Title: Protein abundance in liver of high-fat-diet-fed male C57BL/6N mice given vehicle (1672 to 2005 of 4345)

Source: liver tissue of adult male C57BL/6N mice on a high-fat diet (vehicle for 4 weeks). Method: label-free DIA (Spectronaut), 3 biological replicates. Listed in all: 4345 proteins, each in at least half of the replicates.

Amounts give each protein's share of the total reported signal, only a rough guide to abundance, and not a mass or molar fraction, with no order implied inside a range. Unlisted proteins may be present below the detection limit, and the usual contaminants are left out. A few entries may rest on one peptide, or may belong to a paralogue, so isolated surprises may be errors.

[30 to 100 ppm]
* Aarsd1 – Alanyl-tRNA editing protein Aarsd1
* Abca6 – ATP-binding cassette sub-family A member 6
* Abcb7 – Iron-sulfur clusters transporter ABCB7, mitochondrial
* Abcf1 – ATP-binding cassette sub-family F member 1
* Acot4 – Peroxisomal succinyl-coenzyme A thioesterase
* Acsf3 – Malonate--CoA ligase ACSF3, mitochondrial
* Acss3 – Acyl-CoA synthetase short-chain family member 3, mitochondrial
* Adsl – Adenylosuccinate lyase
* Ahcyl1 – S-adenosylhomocysteine hydrolase-like protein 1
* Ahnak – AHNAK nucleoprotein
* Akr1e2 – 1,5-anhydro-D-fructose reductase
* Alyref – THO complex subunit 4
* Ambp – Protein AMBP
* Amfr – E3 ubiquitin-protein ligase AMFR
* Ampd2 – AMP deaminase 2
* Ap1g1 – AP-1 complex subunit gamma-1
* Ap1m1 – AP-1 complex subunit mu-1
* Apip – Methylthioribulose-1-phosphate dehydratase
* Apoc2 – Apolipoprotein C-II
* Aprt – Adenine phosphoribosyltransferase
* Arl1 – ADP-ribosylation factor-like protein 1
* Arl6ip5 – PRA1 family protein 3
* Arpc1a – Actin-related protein 2/3 complex subunit 1A
* Asph – Aspartyl/asparaginyl beta-hydroxylase
* Atg3 – Ubiquitin-like-conjugating enzyme ATG3
* Atg7 – Ubiquitin-like modifier-activating enzyme ATG7
* Atp13a1 – Endoplasmic reticulum transmembrane helix translocase
* Atp6v1a – V-type proton ATPase catalytic subunit A
* Atp6v1b2 – V-type proton ATPase subunit B, brain isoform
* Bag3 – BAG family molecular chaperone regulator 3
* Bax – Apoptosis regulator BAX
* Bnip1 – Vesicle transport protein SEC20
* C1s1 – Complement C1s-1 subcomponent
* Cast – Calpastatin
* Cd1d1 – CD1d1 antigen
* Cd47 – Leukocyte surface antigen CD47
* Cd68 – Macrosialin
* Cdk5rap3 – CDK5 regulatory subunit-associated protein 3
* Cfh – Complement factor H
* Cgn – Cingulin
* Cldn3 – Claudin-3
* Clec4f – C-type lectin domain family 4 member F
* Clic1 – Chloride intracellular channel protein 1
* Clint1 – Clathrin interactor 1
* Clmn – Calmin
* Cnih4 – Protein cornichon homolog 4
* Coa3 – Cytochrome c oxidase assembly factor 3 homolog, mitochondrial
* Col18a1 – Collagen alpha-1(XVIII) chain
* Col3a1 – Collagen alpha-1(III) chain
* Col4a1 – Collagen alpha-1(IV) chain
* Cops3 – COP9 signalosome complex subunit 3
* Cops4 – COP9 signalosome complex subunit 4
* Cops6 – COP9 signalosome complex subunit 6
* Cops8 – COP9 signalosome complex subunit 8
* Coq3 – Ubiquinone biosynthesis O-methyltransferase, mitochondrial
* Coq6 – Ubiquinone biosynthesis monooxygenase COQ6, mitochondrial
* Coro1c – Coronin-1C
* Cox17 – Cytochrome c oxidase copper chaperone
* Cpne1 – Copine-1
* Cpped1 – Serine/threonine-protein phosphatase CPPED1
* Cpq – Carboxypeptidase Q
* Cr1l – Complement component receptor 1-like protein
* Crat – Carnitine O-acetyltransferase
* Creg1 – Protein CREG1
* Creld1 – Protein disulfide isomerase Creld1
* Crkl – Crk-like protein
* Cryzl2 – Quinone oxidoreductase-like protein 2
* Csnk2a1 – Casein kinase II subunit alpha
* Csnk2b – Casein kinase II subunit beta
* Ctsf – Cathepsin F
* Cul1 – Cullin-1
* Cul3 – Cullin-3
* Cutc – Copper homeostasis protein cutC homolog
* Cyfip1 – Cytoplasmic FMR1-interacting protein 1
* Dbnl – Drebrin-like protein
* Dcakd – Dephospho-CoA kinase domain-containing protein
* Dctn1 – Dynactin subunit 1
* Ddrgk1 – DDRGK domain-containing protein 1
* Ddx17 – Probable ATP-dependent RNA helicase DDX17
* Ddx19a – ATP-dependent RNA helicase DDX19A
* Ddx6 – Probable ATP-dependent RNA helicase DDX6
* Derl2 – Derlin-2
* Dhcr24 – Delta(24)-sterol reductase
* Dhcr7 – 7-dehydrocholesterol reductase
* Dhrs7 – Dehydrogenase/reductase SDR family member 7
* Dhx15 – ATP-dependent RNA helicase DHX15
* Dnajc11 – DnaJ homolog subfamily C member 11
* Dnajc5 – DnaJ homolog subfamily C member 5
* Dpm1 – Dolichol-phosphate mannosyltransferase subunit 1
* Dpp7 – Dipeptidyl peptidase 2
* Drg1 – Developmentally-regulated GTP-binding protein 1
* Dync1i2 – Cytoplasmic dynein 1 intermediate chain 2
* Ecsit – Evolutionarily conserved signaling intermediate in Toll pathway, mitochondrial
* Eea1 – Early endosome antigen 1
* Eefsec – Selenocysteine-specific elongation factor
* Eif2s3x – Eukaryotic translation initiation factor 2 subunit 3, X-linked
* Eif4ebp1 – Eukaryotic translation initiation factor 4E-binding protein 1
* Eif4g2 – Eukaryotic translation initiation factor 4 gamma 2
* Eif5b – Eukaryotic translation initiation factor 5B
* Elovl2 – Very long chain fatty acid elongase 2
* Emc1 – ER membrane protein complex subunit 1
* Emc2 – ER membrane protein complex subunit 2
* Emc4 – ER membrane protein complex subunit 4
* Emc7 – Endoplasmic reticulum membrane protein complex subunit 7
* Emc8 – ER membrane protein complex subunit 8
* Eny2 – Transcription and mRNA export factor ENY2
* Eps8l2 – Epidermal growth factor receptor kinase substrate 8-like protein 2
* Erg – Transcriptional regulator ERG
* Ergic1 – Endoplasmic reticulum-Golgi intermediate compartment protein 1
* Erlin2 – Erlin-2
* Etf1 – Eukaryotic peptide chain release factor subunit 1
* Etnppl – Ethanolamine-phosphate phospho-lyase
* Faf2 – FAS-associated factor 2
* Fam98a – Protein FAM98A
* Fis1 – Mitochondrial fission 1 protein
* Galt – Galactose-1-phosphate uridylyltransferase
* Gch1 – GTP cyclohydrolase 1
* Ggact – Gamma-glutamylaminecyclotransferase
* Gimap4 – GTPase IMAP family member 4
* Gm2a – Ganglioside GM2 activator
* Gmfb – Glia maturation factor beta
* Gmps – GMP synthase [glutamine-hydrolyzing]
* Gna11 – Guanine nucleotide-binding protein subunit alpha-11
* Gpam – Glycerol-3-phosphate acyltransferase 1, mitochondrial
* Gps1 – COP9 signalosome complex subunit 1
* Gsn – Gelsolin
* Gstm4 – Glutathione S-transferase Mu 4
* Gstm5 – Glutathione S-transferase Mu 5
* Guk1 – Guanylate kinase
* Hmbs – Porphobilinogen deaminase
* Hmox2 – Heme oxygenase 2
* Hnrnpa0 – Heterogeneous nuclear ribonucleoprotein A0
* Hnrnpdl – Heterogeneous nuclear ribonucleoprotein D-like
* Hnrnph1 – Heterogeneous nuclear ribonucleoprotein H
* Hnrnpll – Heterogeneous nuclear ribonucleoprotein L-like
* Hras – GTPase HRas
* Hsph1 – Heat shock protein 105 kDa
* Idh3g – Isocitrate dehydrogenase [NAD] subunit gamma 1, mitochondrial
* Ifi35 – Interferon-induced 35 kDa protein homolog
* Ifi47 – GTP-binding protein
* Ifitm2 – Interferon-induced transmembrane protein 2
* Ifitm3 – Interferon-induced transmembrane protein 3
* Igbp1 – Immunoglobulin-binding protein 1
* Ighg2b – Immunoglobulin heavy constant gamma 2B
* Ilk – Scaffold protein ILK
* Inhca – Inhibitor of carbonic anhydrase
* Irf3 – Interferon regulatory factor 3
* Isca2 – Iron-sulfur cluster assembly 2 homolog, mitochondrial
* Itih1 – Inter-alpha-trypsin inhibitor heavy chain H1
* Itih2 – Inter-alpha-trypsin inhibitor heavy chain H2
* Itih4 – Inter alpha-trypsin inhibitor, heavy chain 4
* Kars1 – Lysine--tRNA ligase
* Khdrbs1 – KH domain-containing, RNA-binding, signal transduction-associated protein 1
* Kif1c – Kinesin-like protein KIF1C
* Kif5b – Kinesin-1 heavy chain
* Kpna4 – Importin subunit alpha-3
* Krtcap2 – Dolichyl-diphosphooligosaccharide--protein glycosyltransferase subunit KCP2
* L3hypdh – Trans-L-3-hydroxyproline dehydratase
* Lclat1 – Lysocardiolipin acyltransferase 1
* Ldah – Lipid droplet-associated hydrolase
* Lhpp – Phospholysine phosphohistidine inorganic pyrophosphate phosphatase
* Lin7a – Protein lin-7 homolog A
* Lmnb2 – Lamin-B2
* Lrpap1 – Alpha-2-macroglobulin receptor-associated protein
* Lsm7 – U6 snRNA-associated Sm-like protein LSm7
* Lsm8 – U6 snRNA-associated Sm-like protein LSm8
* Lsr – Lipolysis-stimulated lipoprotein receptor
* Magt1 – Dolichyl-diphosphooligosaccharide--protein glycosyltransferase subunit MAGT1
* Man2b1 – Lysosomal alpha-mannosidase
* Map2k2 – Dual specificity mitogen-activated protein kinase kinase 2
* Mapk3 – Mitogen-activated protein kinase 3
* Mapre1 – Microtubule-associated protein RP/EB family member 1
* Mcat – Malonyl-CoA-acyl carrier protein transacylase, mitochondrial
* Mcee – Methylmalonyl-CoA epimerase, mitochondrial
* Mcts1 – Malignant T-cell-amplified sequence 1
* Mfn2 – Mitofusin-2
* Micos13 – MICOS complex subunit MIC13
* Mipep – Mitochondrial intermediate peptidase
* Mmab – Corrinoid adenosyltransferase MMAB
* Mocs2
* Mrpl13 – Large ribosomal subunit protein uL13m
* Mrpl17 – Large ribosomal subunit protein bL17m
* Mtch1 – Mitochondrial carrier homolog 1
* Mtfp1 – Mitochondrial fission process protein 1
* Mthfs – 5-formyltetrahydrofolate cyclo-ligase
* Mtnd1 – NADH-ubiquinone oxidoreductase chain 1
* Mydgf – Myeloid-derived growth factor
* Myh14 – Myosin-14
* Myo1b – Unconventional myosin-Ib
* Naa50 – N-alpha-acetyltransferase 50
* Naga – Alpha-N-acetylgalactosaminidase
* Nags – N-acetylglutamate synthase, mitochondrial
* Nans – N-acetylneuraminate-9-phosphate synthase
* Nap1l4 – Nucleosome assembly protein 1-like 4
* Ndufa1 – NADH dehydrogenase [ubiquinone] 1 alpha subcomplex subunit 1
* Ndufa11 – NADH dehydrogenase [ubiquinone] 1 alpha subcomplex subunit 11
* Ndufa3 – NADH dehydrogenase [ubiquinone] 1 alpha subcomplex subunit 3
* Necap1 – Adaptin ear-binding coat-associated protein 1
* Nf2 – Merlin
* Nfic – Nuclear factor 1 C-type
* Nfs1 – Cysteine desulfurase
* Nop56 – Nucleolar protein 56
* Nop58 – Nucleolar protein 58
* Nploc4 – Nuclear protein localization protein 4 homolog
* Nudcd2 – NudC domain-containing protein 2
* Ogfr – Opioid growth factor receptor
* Opa3 – Optic atrophy 3 protein homolog
* Osbp – Oxysterol-binding protein 1
* Ostf1 – Osteoclast-stimulating factor 1
* Pacsin3 – Protein kinase C and casein kinase II substrate protein 3
* Pafah1b2 – Platelet-activating factor acetylhydrolase IB subunit alpha2
* Pafah2 – Platelet-activating factor acetylhydrolase 2, cytoplasmic
* Pals2 – Protein PALS2
* Pcdh1 – Protocadherin 1
* Pcmt1 – Protein-L-isoaspartate(D-aspartate) O-methyltransferase
* Pdk1 – [Pyruvate dehydrogenase (acetyl-transferring)] kinase isozyme 1, mitochondrial
* Pdk2 – [Pyruvate dehydrogenase (acetyl-transferring)] kinase isozyme 2, mitochondrial
* Pepd – Xaa-Pro dipeptidase
* Pex16 – Peroxisomal membrane protein PEX16
* Pgp – Glycerol-3-phosphate phosphatase
* Pi4ka – Phosphatidylinositol 4-kinase alpha
* Pla2g12b – Group XIIB secretory phospholipase A2-like protein
* Plaa – Phospholipase A-2-activating protein
* Plin3 – Perilipin-3
* Ppp2r2a – Serine/threonine-protein phosphatase 2A 55 kDa regulatory subunit B alpha isoform
* Ppp2r5a – Serine/threonine-protein phosphatase 2A 56 kDa regulatory subunit alpha isoform
* Prkacb – cAMP-dependent protein kinase catalytic subunit beta
* Prkar2a – cAMP-dependent protein kinase type II-alpha regulatory subunit
* Psmb3 – Proteasome subunit beta type-3
* Psmb8 – Proteasome subunit beta type-8
* Psmf1 – Proteasome inhibitor PI31 subunit
* Ptbp3 – Polypyrimidine tract-binding protein 3
* Ptges2 – Prostaglandin E synthase 2
* Ptpa – Serine/threonine-protein phosphatase 2A activator
* Pym1 – Partner of Y14 and mago
* Q8VE95 – UPF0598 protein C8orf82 homolog
* Rab5b – Ras-related protein Rab-5B
* Rab6a – Ras-related protein Rab-6A
* Rab9a – Ras-related protein Rab-9A
* Rabggta – Geranylgeranyl transferase type-2 subunit alpha
* Rbbp4 – Histone-binding protein RBBP4
* Rbbp7 – Histone-binding protein RBBP7
* Rbbp9 – Serine hydrolase RBBP9
* Rbm14 – RNA-binding protein 14
* Rbm39 – RNA-binding protein 39
* Rbm47 – RNA-binding protein 47
* Rbm8a – RNA-binding protein 8A
* Rbpms – RNA-binding protein with multiple splicing
* Rnf213 – E3 ubiquitin-protein ligase RNF213
* Rsl1d1 – Ribosomal L1 domain-containing protein 1
* Rsu1 – Ras suppressor protein 1
* Ruvbl1 – RuvB-like 1
* S100a1 – Protein S100
* Safb – Scaffold attachment factor B1
* Samhd1 – Deoxynucleoside triphosphate triphosphohydrolase SAMHD1
* Sbds – Ribosome maturation protein SBDS
* Scd1 – Acyl-CoA desaturase 1
* Scfd1 – Sec1 family domain-containing protein 1
* Sco2 – Protein SCO2 homolog, mitochondrial
* Scpep1 – Retinoid-inducible serine carboxypeptidase
* Sdf2l1 – Stromal cell-derived factor 2-like protein 1
* Sec16a – Protein transport protein Sec16A
* Sec23b – Protein transport protein Sec23B
* Sec62 – Translocation protein SEC62
* Sephs1 – Selenide, water dikinase 1
* Septin9 – Septin-9
* Serpinf2 – Alpha-2-antiplasmin
* Sf3a1 – Splicing factor 3A subunit 1
* Sfxn2 – Sideroflexin-2
* Sgta – Small glutamine-rich tetratricopeptide repeat-containing protein alpha
* Sh3bgrl3 – SH3 domain-binding glutamic acid-rich-like protein 3
* Sirt3 – NAD-dependent protein deacetylase sirtuin-3
* Sirt5 – NAD-dependent protein deacylase sirtuin-5, mitochondrial
* Slc22a18 – Solute carrier family 22 member 18
* Slc25a21 – Mitochondrial 2-oxodicarboxylate carrier
* Slc25a4 – ADP/ATP translocase 1
* Slc25a45 – Solute carrier family 25 member 45
* Slc26a1 – Sulfate anion transporter 1
* Slc39a14 – Metal cation symporter ZIP14
* Snap23 – Synaptosomal-associated protein 23
* Snrpa – U1 small nuclear ribonucleoprotein A
* Snrpd1 – Small nuclear ribonucleoprotein Sm D1
* Snrpd3 – Small nuclear ribonucleoprotein Sm D3
* Sntb1 – Beta-1-syntrophin
* Snx9 – Sorting nexin-9
* Sorbs2 – Sorbin and SH3 domain-containing protein 2
* Srp72 – Signal recognition particle subunit SRP72
* Srpra – Signal recognition particle receptor subunit alpha
* Srrm2 – Serine/arginine repetitive matrix protein 2
* Stom – Stomatin
* Strap – Serine-threonine kinase receptor-associated protein
* Stt3b – Dolichyl-diphosphooligosaccharide--protein glycosyltransferase subunit STT3B
* Sub1 – Activated RNA polymerase II transcriptional coactivator p15
* Syap1 – Synapse-associated protein 1
* Sypl1 – Synaptophysin-like protein 1
* Tbc1d30 – TBC1 domain family member 30
* Them4 – Acyl-coenzyme A thioesterase THEM4
* Thrap3 – Thyroid hormone receptor-associated protein 3
* Thrsp – Thyroid hormone-inducible hepatic protein
* Tjp1 – Tight junction protein 1
* Tm9sf2 – Transmembrane 9 superfamily member 2
* Tm9sf4 – Transmembrane 9 superfamily member 4
* Tmem214 – Transmembrane protein 214
* Tmod3 – Tropomodulin-3
* Tmx1 – Thioredoxin-related transmembrane protein 1
* Tnpo1 – Transportin-1
* Tns1 – Tensin-1
* Tnxb – Tenascin XB
* Tomm22 – Mitochondrial import receptor subunit TOM22 homolog
* Tomm40 – Mitochondrial import receptor subunit TOM40 homolog
* Tomm5 – Mitochondrial import receptor subunit TOM5 homolog
* Tor1aip1 – Torsin-1A-interacting protein 1
* Tor1aip2 – Torsin-1A-interacting protein 2
* Tpk1 – Thiamine pyrophosphokinase 1
* Tpm4 – Tropomyosin alpha-4 chain
* U2af1 – Splicing factor U2AF 35 kDa subunit
* Uba5 – Ubiquitin-like modifier-activating enzyme 5
* Ube2m – NEDD8-conjugating enzyme Ubc12
* Ubxn4 – UBX domain-containing protein 4
* Ufd1 – Ubiquitin recognition factor in ER-associated degradation protein 1
* Ufl1 – E3 UFM1-protein ligase 1
* Ufsp2 – Ufm1-specific protease 2
* Ugt1a5 – UDP-glucuronosyltransferase
* Uqcr11 – Cytochrome b-c1 complex subunit 10
* Usp9x – Ubiquitin carboxyl-terminal hydrolase 9X
* Utrn – Utrophin
* Vamp8 – Vesicle-associated membrane protein 8
* Vps25 – Vacuolar protein-sorting-associated protein 25
* Vps52 – Vacuolar protein sorting-associated protein 52 homolog
* Xpo1 – Exportin-1
* Yars2 – Tyrosine--tRNA ligase, mitochondrial
* Ykt6 – Synaptobrevin homolog YKT6
* Zfp790 – Zinc finger protein 571
* Zmpste24 – CAAX prenyl protease 1 homolog